Proteome of Streptococcus pyogenes strain HKU419 after 2 h in RPMI 1640 medium [1-361 of 1084]

Streptococcus pyogenes (group A streptococcus) is a Gram-positive human pathogen and a cause of sepsis. The clinical isolate HKU419 was grown overnight in brain heart infusion broth and then held for 2 h in RPMI 1640 medium. This RPMI condition is the reference for comparison with human serum. Whole-cell proteins were measured by label-free SWATH mass spectrometry.

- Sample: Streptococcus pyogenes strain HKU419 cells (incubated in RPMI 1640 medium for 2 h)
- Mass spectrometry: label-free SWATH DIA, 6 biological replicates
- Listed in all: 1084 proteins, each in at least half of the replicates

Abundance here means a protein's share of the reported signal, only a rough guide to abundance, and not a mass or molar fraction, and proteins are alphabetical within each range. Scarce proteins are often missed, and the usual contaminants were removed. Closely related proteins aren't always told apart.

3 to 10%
id,protein name
WP_002985288.1,phosphopyruvate hydratase
WP_002986042.1,type I glyceraldehyde-3-phosphate dehydrogenase
WP_010922031.1,elongation factor Tu

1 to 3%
id,name
WP_002982300.1,alkyl hydroperoxide reductase subunit F
WP_002982304.1,peroxiredoxin
WP_002982888.1,phosphoglycerate kinase
WP_002983803.1,arginine deiminase
WP_002983808.1,ornithine carbamoyltransferase
WP_002984031.1,phosphocarrier protein HPr
WP_002984447.1,pyruvate kinase
WP_002984475.1,Asp23/Gls24 family envelope stress response protein
WP_002984819.1,50S ribosomal protein L7/L12
WP_002984905.1,30S ribosomal protein S1
WP_002986045.1,elongation factor G
WP_002989981.1,"alpha-ketoacid dehydrogenase subunit beta, partial"
WP_010922240.1,dihydrolipoyl dehydrogenase
WP_010922296.1,phosphate acetyltransferase
WP_010922418.1,NADP-dependent glyceraldehyde-3-phosphate dehydrogenase
WP_010922599.1,molecular chaperone DnaK
WP_010922731.1,chaperonin GroEL
WP_011285743.1,M protein

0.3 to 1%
gene or accession,protein name
fba,Fructose-bisphosphate aldolase
hpf,Ribosome hibernation promotion factor
rpsG,Small ribosomal subunit protein uS7
WP_000529929.1,30S ribosomal protein S3
WP_002982092.1,30S ribosomal protein S4
WP_002982262.1,30S ribosomal protein S2
WP_002982755.1,tagatose-bisphosphate aldolase
WP_002983363.1,PTS mannose transporter subunit IIAB
WP_002983837.1,DNA starvation/stationary phase protection protein
WP_002983862.1,cell division protein FtsZ
WP_002983920.1,DNA-binding protein HU
WP_002983928.1,phosphoglycerate mutase
WP_002984033.1,phosphoenolpyruvate--protein phosphotransferase
WP_002984478.1,Asp23/Gls24 family envelope stress response protein
WP_002984645.1,L-lactate dehydrogenase
WP_002984845.1,PTS system mannose/fructose/N-acetylgalactosamine-transporter subunit IIB
WP_002985298.1,50S ribosomal protein L19
WP_002985768.1,50S ribosomal protein L1
WP_002986625.1,30S ribosomal protein S5
WP_002986634.1,50S ribosomal protein L5
WP_002986651.1,50S ribosomal protein L22
WP_002986654.1,50S ribosomal protein L2
WP_002986657.1,50S ribosomal protein L4
WP_002987748.1,30S ribosomal protein S8
WP_002989788.1,NADH oxidase
WP_002990539.1,triose-phosphate isomerase
WP_002990948.1,manganese-dependent inorganic pyrophosphatase
WP_002991292.1,co-chaperone GroES
WP_002991367.1,arginine--tRNA ligase
WP_002991454.1,IMP dehydrogenase
WP_010921797.1,DNA-directed RNA polymerase subunit beta'
WP_010922119.1,F0F1 ATP synthase subunit beta
WP_010922175.1,ATP-dependent Clp protease ATP-binding subunit
WP_010922238.1,thiamine pyrophosphate-dependent dehydrogenase E1 component subunit alpha
WP_010922239.1,dihydrolipoamide acetyltransferase
WP_010922267.1,dipeptidase PepV
WP_010922269.1,50S ribosomal protein L10
WP_010922375.1,ATP-dependent 6-phosphofructokinase
WP_010922390.1,extracellular solute-binding protein
WP_010922501.1,carbamate kinase
WP_010922535.1,cysteine synthase A
WP_010922560.1,transketolase
WP_010922743.1,elongation factor Ts
WP_011054989.1,trigger factor
WP_011285389.1,peptide ABC transporter substrate-binding protein
WP_011285641.1,Sapep family Mn(2+)-dependent dipeptidase

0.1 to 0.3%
id,name
deoD,Purine nucleoside phosphorylase DeoD-type
leuS,Leucine--tRNA ligase
M6_Spy1535,Uncharacterized protein Spy1535
purA,Adenylosuccinate synthetase
rpmA,Large ribosomal subunit protein bL27
WP_000533765.1,30S ribosomal protein S19
WP_000775731.1,50S ribosomal protein L29
WP_001182060.1,uridine phosphorylase
WP_001284518.1,30S ribosomal protein S10
WP_002981986.1,ATP-binding cassette domain-containing protein
WP_002982716.1,30S ribosomal protein S9
WP_002983117.1,30S ribosomal protein S6
WP_002983313.1,nucleotide exchange factor GrpE
WP_002983491.1,translation initiation factor IF-2
WP_002983569.1,fructose-6-phosphate aldolase
WP_002983616.1,aminopeptidase C
WP_002983847.1,translational GTPase TypA
WP_002984187.1,amino acid ABC transporter ATP-binding protein
WP_002984437.1,ABC transporter ATP-binding protein
WP_002985307.1,type B 50S ribosomal protein L31
WP_002985680.1,catabolite control protein A
WP_002985763.1,ribosome recycling factor
WP_002985979.1,YebC/PmpR family DNA-binding transcriptional regulator
WP_002986023.1,Fe-S cluster assembly ATPase SufC
WP_002986049.1,30S ribosomal protein S12
WP_002986105.1,glutamate--tRNA ligase
WP_002986123.1,NAD(P)H-dependent glycerol-3-phosphate dehydrogenase
WP_002986602.1,50S ribosomal protein L17
WP_002986607.1,DNA-directed RNA polymerase subunit alpha
WP_002986615.1,30S ribosomal protein S13
WP_002986622.1,50S ribosomal protein L15
WP_002986722.1,ribose-phosphate diphosphokinase
WP_002987751.1,50S ribosomal protein L18
WP_002988496.1,elongation factor P
WP_002988523.1,preprotein translocase subunit SecA
WP_002989572.1,D-alanine--poly(phosphoribitol) ligase subunit DltA
WP_002989695.1,30S ribosomal protein S20
WP_002989701.1,BMP family ABC transporter substrate-binding protein
WP_002990299.1,large conductance mechanosensitive channel protein MscL
WP_002990800.1,50S ribosomal protein L11
WP_002991052.1,response regulator transcription factor
WP_002992286.1,DAK2 domain-containing protein
WP_002994004.1,phosphopentomutase
WP_002994926.1,PDZ domain-containing protein
WP_009880482.1,type I glutamate--ammonia ligase
WP_009880638.1,amino acid ABC transporter substrate-binding protein
WP_010921768.1,ATP-dependent metallopeptidase FtsH/Yme1/Tma family protein
WP_010921787.1,adenylate kinase
WP_010921788.1,30S ribosomal protein S11
WP_010921796.1,DNA-directed RNA polymerase subunit beta
WP_010921803.1,acetate kinase
WP_010921858.1,glucose-6-phosphate isomerase
WP_010921966.1,oleate hydratase
WP_010921984.1,threonine--tRNA ligase
WP_010922158.1,PTS fructose transporter subunit IIC
WP_010922178.1,purine-nucleoside phosphorylase
WP_010922245.1,phosphoglucosamine mutase
WP_010922265.1,NAD-dependent succinate-semialdehyde dehydrogenase
WP_010922310.1,hypothetical protein
WP_010922348.1,phospho-sugar mutase
WP_010922382.1,extracellular solute-binding protein
WP_010922388.1,cyclomaltodextrin glucanotransferase
WP_010922409.1,LPXTG cell wall anchor domain-containing protein
WP_010922424.1,alanine--tRNA ligase
WP_010922434.1,superoxide dismutase
WP_010922489.1,ATP-dependent Clp protease ATP-binding subunit
WP_010922563.1,type 1 glycerol-3-phosphate oxidase
WP_010922564.1,glycine--tRNA ligase subunit beta
WP_010922575.1,PTS sugar transporter subunit IIB
WP_010922593.1,beta-ketoacyl-ACP synthase II
WP_010922650.1,SPFH domain-containing protein
WP_010922677.1,30S ribosomal protein S15
WP_010922681.1,proline--tRNA ligase
WP_010922688.1,sn-glycerol-3-phosphate ABC transporter ATP-binding protein UgpC
WP_010922753.1,recombinase RecA
WP_011018156.1,3-oxoacyl-[acyl-carrier-protein] reductase
WP_011285545.1,signal recognition particle protein
WP_011285557.1,glutamine--fructose-6-phosphate transaminase (isomerizing)
WP_011285590.1,ABC transporter permease subunit
WP_011285666.1,aldo/keto reductase
WP_011285757.1,endopeptidase
WP_049524804.1,50S ribosomal protein L13
WP_049524965.1,glutamine-hydrolyzing GMP synthase
WP_076639994.1,universal stress protein
WP_136304072.1,glucose-1-phosphate thymidylyltransferase RfbA
WP_136304073.1,F0F1 ATP synthase subunit alpha

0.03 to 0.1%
gene or accession,protein name
atpA,V-type ATP synthase alpha chain
lacB,Galactose-6-phosphate isomerase subunit LacB
M6_Spy1382,Putative protein phosphatase 2C-type
metN,Methionine import ATP-binding protein MetN
murC,UDP-N-acetylmuramate--L-alanine ligase
rfbC,Protein RmlC homolog
rpmG,Large ribosomal subunit protein bL33
spyM18_1926,Nucleoid-associated protein spyM18_1926
WP_000440811.1,30S ribosomal protein S17
WP_000615920.1,50S ribosomal protein L14
WP_001040189.1,translation initiation factor IF-1
WP_001162959.1,thioredoxin
WP_002981912.1,hypoxanthine phosphoribosyltransferase
WP_002982194.1,IreB family regulatory phosphoprotein
WP_002982507.1,CsbD family protein
WP_002982624.1,peptide deformylase
WP_002982687.1,DegV family protein
WP_002982901.1,ribonuclease J
WP_002983122.1,single-stranded DNA-binding protein
WP_002983142.1,30S ribosomal protein S18
WP_002983278.1,GTP-sensing pleiotropic transcriptional regulator CodY
WP_002983333.1,enoyl-[acyl-carrier-protein] reductase FabK
WP_002983343.1,3-hydroxyacyl-ACP dehydratase FabZ
WP_002983351.1,serine--tRNA ligase
WP_002983556.1,glycerol kinase GlpK
WP_002983603.1,amino acid ABC transporter ATP-binding protein
WP_002983626.1,cell division regulator GpsB
WP_002983860.1,cell division protein FtsA
WP_002983885.1,DUF1797 family protein
WP_002984003.1,peptidylprolyl isomerase PrsA
WP_002984100.1,methionyl aminopeptidase
WP_002984476.1,CsbD family protein
WP_002984514.1,phosphate signaling complex protein PhoU
WP_002984898.1,DUF3042 family protein
WP_002984948.1,ATP-dependent Clp protease ATP-binding subunit ClpX
WP_002985074.1,30S ribosomal protein S16
WP_002985093.1,bifunctional pyr operon transcriptional regulator/uracil phosphoribosyltransferase PyrR
WP_002985116.1,50S ribosomal protein L21
WP_002985149.1,50S ribosomal protein L20
WP_002985151.1,50S ribosomal protein L35
WP_002985187.1,RNA polymerase sigma factor RpoD
WP_002985434.1,RNase adapter RapZ
WP_002985437.1,asparagine--tRNA ligase
WP_002985455.1,cell division ATP-binding protein FtsE
WP_002985513.1,sugar-phosphatase
WP_002985548.1,hypothetical protein
WP_002985682.1,aminopeptidase P family protein
WP_002985765.1,UMP kinase
WP_002985850.1,ATP-dependent Clp protease proteolytic subunit
WP_002985854.1,uracil phosphoribosyltransferase
WP_002986055.1,HD domain-containing protein
WP_002986125.1,UTP--glucose-1-phosphate uridylyltransferase GalU
WP_002986624.1,50S ribosomal protein L30
WP_002986629.1,50S ribosomal protein L6
WP_002986644.1,50S ribosomal protein L16
WP_002986656.1,50S ribosomal protein L23
WP_002986659.1,50S ribosomal protein L3
WP_002987365.1,class 1b ribonucleoside-diphosphate reductase subunit beta
WP_002987696.1,phosphate acyltransferase PlsX
WP_002987881.1,transcription termination/antitermination protein NusG
WP_002987915.1,DNA polymerase I
WP_002988147.1,DNA-directed RNA polymerase subunit delta
WP_002988299.1,hypothetical protein
WP_002988954.1,ribonuclease Y
WP_002989099.1,DivIVA domain-containing protein
WP_002989155.1,peptide chain release factor 3
WP_002989158.1,DEAD/DEAH box helicase
WP_002989724.1,formate--tetrahydrofolate ligase
WP_002989923.1,NAD(P)H nitroreductase
WP_002989931.1,PTS mannose/fructose/sorbose transporter family subunit IID
WP_002990109.1,adenine phosphoribosyltransferase
WP_002990270.1,LysM peptidoglycan-binding domain-containing protein
WP_002990429.1,ABC transporter ATP-binding protein
WP_002990572.1,YtxH domain-containing protein
WP_002990580.1,HPr kinase/phosphorylase
WP_002990808.1,peptidylprolyl isomerase
WP_002990993.1,transcription elongation factor GreA
WP_002991013.1,ribosome biogenesis GTPase Der
WP_002991299.1,cold-shock protein
WP_002991410.1,50S ribosomal protein L9
WP_002992006.1,lipoate--protein ligase
WP_002993286.1,TIGR00266 family protein
WP_002993558.1,hypothetical protein
WP_002993627.1,ABC transporter ATP-binding protein
WP_002993772.1,molecular chaperone DnaJ
WP_002994169.1,pyroglutamyl-peptidase I
WP_002994428.1,UDP-N-acetylglucosamine 1-carboxyvinyltransferase
WP_004218965.1,metal ABC transporter substrate-binding protein
WP_009880399.1,ROK family glucokinase
WP_009880566.1,ATP-grasp domain-containing protein
WP_009880659.1,penicillin-binding protein
WP_009880896.1,deoxyribose-phosphate aldolase
WP_010921762.1,DNA polymerase III subunit beta
WP_010921763.1,redox-regulated ATPase YchF
WP_010921769.1,CHAP domain-containing protein
WP_010921783.1,alcohol dehydrogenase AdhP
WP_010921786.1,50S ribosomal protein L24
WP_010921794.1,tyrosine--tRNA ligase
WP_010921811.1,FCT-2 pilus major pilin FctA
WP_010921872.1,protein jag
WP_010921887.1,Fe-S cluster assembly protein SufD
WP_010921889.1,Fe-S cluster assembly protein SufB
WP_010921937.1,L-lactate oxidase
WP_010921940.1,methionine--tRNA ligase
WP_010921969.1,
WP_010922013.1,signal recognition particle-docking protein FtsY
WP_010922023.1,lysine--tRNA ligase
WP_010922029.1,oligoendopeptidase F
WP_010922034.1,cation-translocating P-type ATPase
WP_010922104.1,DNA gyrase subunit B
WP_010922105.1,septation ring formation regulator EzrA
WP_010922122.1,phenylalanine--tRNA ligase subunit beta
WP_010922129.1,dTDP-4-dehydrorhamnose reductase
WP_010922137.1,peptidase T
WP_010922141.1,glutathione-disulfide reductase
WP_010922148.1,efflux RND transporter periplasmic adaptor subunit
WP_010922156.1,2-dehydropantoate 2-reductase
WP_010922157.1,1-phosphofructokinase
WP_010922236.1,ribonuclease J
WP_010922253.1,elongation factor 4
WP_010922281.1,GTP cyclohydrolase I FolE
WP_010922282.1,dihydropteroate synthase
WP_010922293.1,ribose-phosphate diphosphokinase
WP_010922319.1,methylenetetrahydrofolate--tRNA-(uracil(54)-C(5))-methyltransferase (FADH(2)-oxidizing) TrmFO
WP_010922342.1,lipoate--protein ligase
WP_010922350.1,ABC transporter ATP-binding protein
WP_010922356.1,M1 family metallopeptidase
WP_010922368.1,alkaline shock response membrane anchor protein AmaP
WP_010922381.1,glycogen/starch/alpha-glucan family phosphorylase
WP_010922410.1,methionine adenosyltransferase
WP_010922420.1,class 1b ribonucleoside-diphosphate reductase subunit alpha
WP_010922443.1,dihydroorotate oxidase
WP_010922514.1,valine--tRNA ligase
WP_010922538.1,Stk1 family PASTA domain-containing Ser/Thr kinase
WP_010922540.1,methionyl-tRNA formyltransferase
WP_010922553.1,nicotinate phosphoribosyltransferase
WP_010922555.1,DEAD/DEAH box helicase
WP_010922565.1,glycine--tRNA ligase subunit alpha
WP_010922572.1,galactose-6-phosphate isomerase subunit LacB
WP_010922573.1,galactose-6-phosphate isomerase subunit LacA
WP_010922588.1,PTS mannose/fructose/sorbose transporter family subunit IID
WP_010922591.1,acetyl-CoA carboxylase biotin carboxylase subunit
WP_010922595.1,ACP S-malonyltransferase
WP_010922602.1,Asp-tRNA(Asn)/Glu-tRNA(Gln) amidotransferase subunit GatB
WP_010922649.1,"5'-nucleotidase, lipoprotein e(P4) family"
WP_010922661.1,6-phospho-beta-galactosidase
WP_010922662.1,PTS lactose transporter subunit IIBC
WP_010922664.1,galactose-6-phosphate isomerase subunit LacA
WP_010922673.1,polyribonucleotide nucleotidyltransferase
WP_010922707.1,ABC transporter substrate-binding protein
WP_010922718.1,efflux RND transporter periplasmic adaptor subunit
WP_010922719.1,peptidylprolyl isomerase PrsA
WP_010922732.1,ATP-dependent Clp protease ATP-binding subunit
WP_010922773.1,DNA mismatch repair protein MutS
WP_010922777.1,histidine--tRNA ligase
WP_010922789.1,tRNA uridine-5-carboxymethylaminomethyl(34) synthesis enzyme MnmG
WP_011017885.1,hypothetical protein
WP_011284717.1,branched-chain amino acid aminotransferase
WP_011285347.1,bifunctional acetaldehyde-CoA/alcohol dehydrogenase
WP_011285357.1,FCT-2 pilus tip adhesin
WP_011285494.1,"dTDP-glucose 4,6-dehydratase"
WP_011285636.1,isoleucine--tRNA ligase
WP_011285657.1,Cof-type HAD-IIB family hydrolase
WP_011285659.1,hypothetical protein
WP_011285660.1,thioredoxin-disulfide reductase
WP_011285681.1,Asp-tRNA(Asn)/Glu-tRNA(Gln) amidotransferase subunit GatA
WP_011285740.1,S8 family serine peptidase
WP_011285762.1,aspartate--tRNA ligase
WP_015055963.1,DUF1846 domain-containing protein
WP_015055996.1,excinuclease ABC subunit UvrA
WP_020750167.1,type II toxin-antitoxin system RelB/DinJ family antitoxin
WP_020750251.1,
WP_049524979.1,GntR family transcriptional regulator
WP_076636742.1,BMP family ABC transporter substrate-binding protein

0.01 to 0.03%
gene or accession,protein name
cmk,Cytidylate kinase
WP_000048058.1,30S ribosomal protein S21
WP_002983053.1,peptidase
WP_002983074.1,signal peptidase I
WP_002983189.1,"mannose-6-phosphate isomerase, class I"
WP_002983642.1,CoA transferase subunit A
WP_002983650.1,DNA-directed RNA polymerase subunit omega
WP_002984509.1,phosphate ABC transporter ATP-binding protein
WP_002984705.1,redox-sensing transcriptional repressor Rex
WP_002985152.1,translation initiation factor IF-3
WP_002985236.1,F0F1 ATP synthase subunit gamma
WP_002986345.1,glycine betaine/L-proline ABC transporter ATP-binding protein
WP_002988817.1,transcription termination/antitermination protein NusA
WP_002989146.1,D-alanine--D-alanine ligase
WP_002989726.1,hypothetical protein
WP_002992072.1,pur operon repressor
WP_003061661.1,phenylalanine--tRNA ligase subunit alpha
WP_010921780.1,adenylosuccinate lyase
WP_010921825.1,toxic anion resistance protein
WP_010921893.1,ABC transporter ATP-binding protein
WP_010921930.1,dTMP kinase
WP_010922116.1,diacylglycerol kinase family lipid kinase
WP_010922117.1,F0F1 ATP synthase subunit B
WP_010922147.1,carbamoyl-phosphate synthase large subunit
WP_010922149.1,FtsX-like permease family protein
WP_010922171.1,hydroxymethylglutaryl-CoA synthase
WP_010922308.1,DNA gyrase subunit A
WP_010922544.1,acetyl-CoA C-acetyltransferase
WP_010922552.1,ammonia-dependent NAD(+) synthetase
WP_010922745.1,"alpha,alpha-phosphotrehalase"
WP_010922795.1,helix-turn-helix domain-containing protein
WP_010922803.1,tryptophan--tRNA ligase
WP_011285760.1,anaerobic ribonucleoside-triphosphate reductase
WP_101485534.1,peptide chain release factor 2

Glycolytic enzymes, elongation factor Tu and the chaperones GroEL and DnaK lead the list. Ornithine carbamoyltransferase, arginine deiminase and carbamate kinase of the arginine deiminase pathway are prominent. The surface M protein also ranks among the most abundant proteins.